# Small ribosomal subunit protein uS11 (rps11) in Methanococcus maripaludis

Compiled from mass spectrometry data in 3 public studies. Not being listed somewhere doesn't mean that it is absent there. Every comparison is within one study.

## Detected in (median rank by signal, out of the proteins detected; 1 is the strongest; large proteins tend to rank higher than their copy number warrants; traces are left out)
  cultured cells (Methanococcus maripaludis with Desulfovibrio vulgaris)  no. 220 of 3000 (1 study)
  cultured cells  no. 180 of 730 (3 studies, 50 to 220)

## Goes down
  HR2 coculture sample 1000 vs ancestral coculture — syntrophic coculture of Methanococcus maripaludis and Desulfovibrio vulgaris — 1.5x (n=5)